# S-Methylcysteine S-oxide

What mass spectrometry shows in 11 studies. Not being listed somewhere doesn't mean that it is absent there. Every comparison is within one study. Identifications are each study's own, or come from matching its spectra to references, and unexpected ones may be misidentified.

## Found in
  blood plasma (Homo sapiens) — 4 studies
  feces (Homo sapiens) — 2 studies
  head (Drosophila melanogaster) — 1 study
  thyroid (Homo sapiens) — 1 study
  vitreous humor (Homo sapiens) — 1 study
  feces (Mus musculus) — 1 study
  hippocampus (Rattus norvegicus) — 1 study
  cortex (Rattus norvegicus) — 1 study
  hypothalamus (Rattus norvegicus) — 1 study
  gastrocnemius muscle (Rattus norvegicus) — 1 study
  skeletal muscle (vastus lateralis) (Rattus norvegicus) — 1 study
  heart (Rattus norvegicus) — 1 study
  adrenal gland (Rattus norvegicus) — 1 study
  colon (Rattus norvegicus) — 1 study
  spleen (Rattus norvegicus) — 1 study
  ovary (Rattus norvegicus) — 1 study
  lung (Rattus norvegicus) — 1 study
  small intestine (Rattus norvegicus) — 1 study
  liver (Rattus norvegicus) — 1 study
  brown adipose tissue (Rattus norvegicus) — 1 study
  white adipose tissue (Rattus norvegicus) — 1 study
  vena cava (Rattus norvegicus) — 1 study
  cultured cells (Veillonella parvula) — 1 study
  feces (microbial community with Homo sapiens) — 1 study

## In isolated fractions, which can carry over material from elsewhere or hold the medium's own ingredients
  cultured cells, culture medium (Veillonella parvula) — 1 study